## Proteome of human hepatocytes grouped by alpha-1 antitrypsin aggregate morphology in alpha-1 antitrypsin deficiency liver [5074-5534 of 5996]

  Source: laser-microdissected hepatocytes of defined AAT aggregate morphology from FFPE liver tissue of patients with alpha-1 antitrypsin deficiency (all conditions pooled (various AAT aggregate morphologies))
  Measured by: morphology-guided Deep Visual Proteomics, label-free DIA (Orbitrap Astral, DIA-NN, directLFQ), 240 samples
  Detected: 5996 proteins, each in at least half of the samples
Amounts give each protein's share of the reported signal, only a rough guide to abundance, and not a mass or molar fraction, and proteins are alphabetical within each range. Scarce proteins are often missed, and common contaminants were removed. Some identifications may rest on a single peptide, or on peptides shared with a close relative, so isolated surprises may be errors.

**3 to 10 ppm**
Gene	Accession
AAGAB	Q6PD74
ALKBH5	Q6P6C2
CCDC9B	Q6ZUT6
CDHR5	Q9HBB8
CPN1	P15169
ENTPD8	Q5MY95
EXOSC3	Q9NQT5
IGHD	P01880
IGHG3	P01860
INTS11	Q5TA45
IRS1	P35568
KIAA1671	Q9BY89
MAPRE3	Q9UPY8
PHF8	Q9UPP1
PPP1R2/PPP1R2B	P41236
PROCR	Q9UNN8
PTPRK	Q15262
PTRH1	Q86Y79
REL	Q04864
RWDD4	Q6NW29
SUPT4H1	P63272
TMEM254	Q8TBM7
TMEM41B	Q5BJD5
UPP1	Q16831

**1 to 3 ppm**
Gene	Accession
ABCA2	Q9BZC7
ABCG8	Q9H221
ABI3	Q9P2A4
ABRACL	Q9P1F3
ACTR3B	Q9P1U1
ACYP1	P07311
ADAMTSL4	Q6UY14
ADNP	Q9H2P0
ADPRH	P54922
AFG2B	Q9BVQ7
ALDH1A3	P47895
ALG1	Q9BT22
ALG6	Q9Y672
ALG8	Q9BVK2
ANAPC4	Q9UJX5
ANAPC5	Q9UJX4
AP3S1	Q92572
AP5M1	Q9H0R1
AP5S1	Q9NUS5
ARG2	P78540
ARHGAP29	Q52LW3
ARHGAP5	Q13017
ARHGEF37	A1IGU5
ARID1A	O14497
ARL15	Q9NXU5
ARRB2	P32121
ATG12	O94817
ATG13	O75143
ATG4B	Q9Y4P1
ATP11A	P98196
ATP9A	O75110
B3GALT6	Q96L58
BABAM2	Q9NXR7
BIN2	Q9UBW5
BLOC1S5	Q8TDH9
BLOC1S6	Q9UL45
BLTP3B	A0JNW5
BMP8B/BMP8A	P34820
BNIP2	Q12982
BRD4	O60885
BTN2A1	Q7KYR7
C11orf96	Q7Z7L8
C4orf33	Q8N1A6
C6orf120	Q7Z4R8
CALCOCO1	Q9P1Z2
CAMK1	Q14012
CAMSAP1	Q5T5Y3
CBX4	O00257
CBX5	P45973
CCDC43	Q96MW1
CCNK	O75909
CCPG1	Q9ULG6
CDC42BPA	Q5VT25
CDC42BPG	Q6DT37
CDK17	Q00537
CDKAL1	Q5VV42
CEBPB	P17676
CGGBP1	Q9UFW8
CHCHD10	Q8WYQ3
CHCHD7	Q9BUK0
CHD7	Q9P2D1
CHMP7	Q8WUX9
CHPF	Q8IZ52
CIAO2B	Q9Y3D0
CLCN3	P51790
CLIP2	Q9UDT6
CNOT11	Q9UKZ1
CNOT6L	Q96LI5
CNPY4	Q8N129
COL8A1	P27658
COPS7B	Q9H9Q2
COPZ2	Q9P299
COQ8B	Q96D53
COX18	Q8N8Q8
CTNNAL1	Q9UBT7
CTSF	Q9UBX1
CUSTOS	Q96C57
CWC22	Q9HCG8
CYP2S1	Q96SQ9
CYRIA	Q9H0Q0
DAB2IP	Q5VWQ8
DCAF10	Q5QP82
DCAF6	Q58WW2
DCPS	Q96C86
DDA1	Q9BW61
DDX20	Q9UHI6
DENND2B	P78524
DEPDC5	O75140
DGAT2	Q96PD7
DHPS	P49366
DHX35	Q9H5Z1
DHX37	Q8IY37
DLGAP4	Q9Y2H0
DNAAF5	Q86Y56
DNAJB6	O75190
DNMT1	P26358
DOCK9	Q9BZ29
DOK2	O60496
DPY30	Q9C005
DYM	Q7RTS9
EEPD1	Q7L9B9
EFEMP2	O95967
EHBP1L1	Q8N3D4
ELOVL2	Q9NXB9
EMILIN2	Q9BXX0
EPCAM	P16422
EPHA2	P29317
ERICH5	Q6P6B1
EXOC3L2	Q2M3D2
EXOSC9	Q06265
F10	P00742
FAS	P25445
FBXL15	Q9H469
FBXL18	Q96ME1
FBXL20	Q96IG2
FBXO17	Q96EF6
FBXO38	Q6PIJ6
FBXW5	Q969U6
FETUB	Q9UGM5
FITM2	Q8N6M3
FLCN	Q8NFG4
FMNL1	O95466
FMNL2	Q96PY5
FMR1	Q06787
FNBP4	Q8N3X1
FRK	P42685
FYTTD1	Q96QD9
GADD45GIP1	Q8TAE8
GCH1	P30793
GCSH	P23434
GET1	O00258
GFOD1	Q9NXC2
GGPS1	O95749
GIMAP5	Q96F15
GLE1	Q53GS7
GLYATL1B	A0A0U1RQE8
GM2A	P17900
GORASP1	Q9BQQ3
GTF2A2	P52657
GTF3C3	Q9Y5Q9
H1-1	Q02539
HBM	Q6B0K9
HDAC10	Q969S8
HEATR5A	Q86XA9
HFE	Q30201
HIGD2A	Q9BW72
HLA-DMA	P28067
HLA-DPA1	P20036
HLA-DPB1	P04440
HMGCR	P04035
HNRNPLL	Q8WVV9
HPR	P00739
HVCN1	Q96D96
HYAL1	Q12794
ICAM2	P13598
ICAM3	P32942
IGHV1-2	P23083
IGKV2D-24/IGKV2-24	A0A075B6R9
IGLV9-49	A0A0B4J1Y8
IL1RN	P18510
INA	Q16352
INPP5D	Q92835
IPO8	O15397
ISLR	O14498
ITM2B	Q9Y287
JMJD8	Q96S16
JPT1	Q9UK76
KBTBD11	O94819
KCMF1	Q9P0J7
KCNJ8	Q15842
KDM3B	Q7LBC6
KIF2A	O00139
KRTCAP2	Q8N6L1
LCAT	P04180
LIME1	Q9H400
LMBR1	Q8WVP7
LOXL4	Q96JB6
LPIN3	Q9BQK8
LRATD2	Q96KN1
LRCH3	Q96II8
LSM1	O15116
LSP1	P33241
LUZP1	Q86V48
M6PR	P20645
MAEA	Q7L5Y9
MAK16	Q9BXY0
MAP3K2	Q9Y2U5
MAPK13	O15264
MAPKAPK3	Q16644
MBD2	Q9UBB5
MBNL1	Q9NR56
MCC	P23508
MDC1	Q14676
METTL15	A6NJ78
MFSD8	Q8NHS3
MFSD9	Q8NBP5
MGMT	P16455
MICALL2	Q8IY33
MICU3	Q86XE3
MLIP	Q5VWP3
MMGT1	Q8N4V1
MON1A	Q86VX9
MOXD1	Q6UVY6
MPV17L2	Q567V2
MRC2	Q9UBG0
MRPL27	Q9P0M9
MRPL32	Q9BYC8
MSRA	Q9UJ68
MTFR1L	Q9H019
MTG1	Q9BT17
MTIF3	Q9H2K0
MTMR14	Q8NCE2
MYL6B	P14649
N4BP1	O75113
N4BP2L1	Q5TBK1
NBPF11	Q86T75
NCK2	O43639
NDC1	Q9BTX1
NDRG3	Q9UGV2
NEXN	Q0ZGT2
NFKBIA	P25963
NFKBIB	Q15653
NFYC	Q13952
NGRN	Q9NPE2
NHSL3	Q9P206
NKAP	Q8N5F7
NKIRAS1	Q9NYS0
NKRF	O15226
NLE1	Q9NVX2
NOP10	Q9NPE3
NOSIP	Q9Y314
NPRL3	Q12980
NR2F6	P10588
NRDE2	Q9H7Z3
NRF1	Q16656
NSUN5	Q96P11
OARD1	Q9Y530
OSBPL2	Q9H1P3
OTUD7B	Q6GQQ9
OVCA2	Q8WZ82
P4HTM	Q9NXG6
PAK1IP1	Q9NWT1
PAK4	O96013
PARD3B	Q8TEW8
PARD6G	Q9BYG4
PARP16	Q8N5Y8
PATJ	Q8NI35
PCF11	O94913
PCMTD1	Q96MG8
PDZD11	Q5EBL8
PEX10	O60683
PEX13	Q92968
PEX2	P28328
PEX7	O00628
PGM5	Q15124
PHPT1	Q9NRX4
PI4K2B	Q8TCG2
PIGT	Q969N2
PIK3CA	P42336
PIK3CB	P42338
PLA2G12B	Q9BX93
PLA2G4C	Q9UP65
PLAAT3	P53816
PLVAP	Q9BX97
POLD1	P28340
POLR1D	P0DPB6
POM121	Q96HA1
POMGNT1	Q8WZA1
POMP	Q9Y244
POP7	O75817
PPM1H	Q9ULR3
PPP1R3B	Q86XI6
PPP2R2D	Q66LE6
PQBP1	O60828
PRADC1	Q9BSG0
PRKD2	Q9BZL6
PRMT7	Q9NVM4
PSEN1	P49768
PSIP1	O75475
PTMA	P06454
PTPRM	P28827
PUS7	Q96PZ0
PUSL1	Q8N0Z8
PVR	P15151
PWP1	Q13610
PXK	Q7Z7A4
PYROXD2	Q8N2H3
QSOX2	Q6ZRP7
R3HCC1	Q9Y3T6
RAB4B	P61018
RANBP9	Q96S59
RAP1GAP	P47736
RAPGEF1	Q13905
RASA1	P20936
RBM19	Q9Y4C8
RBM33	Q96EV2
RBM7	Q9Y580
RBP7	Q96R05
RFC2	P35250
RFK	Q969G6
RGL2	O15211
RHBDD1	Q8TEB9
RHPN2	Q8IUC4
RIPK3	Q9Y572
RNF214	Q8ND24
RNF215	Q9Y6U7
RPA3	P35244
RUFY2	Q8WXA3
S1PR2	O95136
SAA1	P0DJI8
SARAF	Q96BY9
SBF2	Q86WG5
SDAD1	Q9NVU7
SELENOH	Q8IZQ5
SENP3	Q9H4L4
SENP8	Q96LD8
SEPTIN5	Q99719
SERPINE2	P07093
SESN1	Q9Y6P5
SGCD	Q92629
SGCE	O43556
SGK2	Q9HBY8
SH3BP1	Q9Y3L3
SHANK3	Q9BYB0
SHOC2	Q9UQ13
SIDT2	Q8NBJ9
SLC20A2	Q08357
SLC23A1	Q9UHI7
SLC25A33	Q9BSK2
SLC25A40	Q8TBP6
SLC25A44	Q96H78
SLC35A3	Q9Y2D2
SLC35B1	P78383
SLC35C2	Q9NQQ7
SLC35E1	Q96K37
SLC39A7	Q92504
SLC40A1	Q9NP59
SLC51A	Q86UW1
SLC51B	Q86UW2
SLC66A2	Q8N2U9
SLC6A1	P30531
SMARCA4	P51532
SMARCD2	Q92925
SMNDC1	O75940
SNX14	Q9Y5W7
SNX32	Q86XE0
SPAG7	O75391
SPG11	Q96JI7
SRD5A2	P31213
SREK1	Q8WXA9
SRR	Q9GZT4
STARD7	Q9NQZ5
STS	P08842
SYNPO2	Q9UMS6
SYNRG	Q9UMZ2
SZRD1	Q7Z422
TACSTD2	P09758
TAF5	Q15542
TAF9B	Q9HBM6
TARBP1	Q13395
TCAIM	Q8N3R3
TDRKH	Q9Y2W6
TELO2	Q9Y4R8
TGFB1	P01137
TGFBRAP1	Q8WUH2
THOC1	Q96FV9
THOC3	Q96J01
TIA1	P31483
TIMP1	P01033
TLE3	Q04726
TLR3	O15455
TM6SF2	Q9BZW4
TMEM126B	Q8IUX1
TMEM131	Q92545
TMEM222	Q9H0R3
TMEM223	A0PJW6
TMEM259	Q4ZIN3
TMEM263	Q8WUH6
TMEM30B	Q3MIR4
TMEM87A	Q8NBN3
TMEM9	Q9P0T7
TMPPE	Q6ZT21
TOE1	Q96GM8
TP53BP1	Q12888
TPCN1	Q9ULQ1
TPRG1L	Q5T0D9
TPRN	Q4KMQ1
TRAM2	Q15035
TRAPPC10	P48553
TRIM15	Q9C019
TRIM4	Q9C037
TRIM65	Q6PJ69
TRMT1L	Q7Z2T5
TRRAP	Q9Y4A5
TTC39C	Q8N584
TTC7B	Q86TV6
TTI1	O43156
TUBE1	Q9UJT0
TXLNG	Q9NUQ3
TXNDC9	O14530
TXNRD3	Q86VQ6
TYW5	A2RUC4
UAP1L1	Q3KQV9
UBE2G1	P62253
UBR3	Q6ZT12
UBR5	O95071
UNC119B	A6NIH7
UNC93B1	Q9H1C4
UQCC2	Q9BRT2
USP25	Q9UHP3
UTP18	Q9Y5J1
VMA22	Q96NT0
VPS39	Q96JC1
VPS8	Q8N3P4
VRK2	Q86Y07
VRK3	Q8IV63
VSIG4	Q9Y279
WAPL	Q7Z5K2
WASHC3	Q9Y3C0
WDR41	Q9HAD4
WDR45	Q9Y484
WDR59	Q6PJI9
WDR74	Q6RFH5
WDR82	Q6UXN9
WIPI1	Q5MNZ9
WRNIP1	Q96S55
WWP1	Q9H0M0
XPO6	Q96QU8
XRCC4	Q13426
ZC3H18	Q86VM9
ZC3H7A	Q8IWR0
ZDHHC5	Q9C0B5
ZER1	Q7Z7L7
ZFP91	Q96JP5
ZFYVE16	Q7Z3T8
ZKSCAN1	P17029
ZMIZ1	Q9ULJ6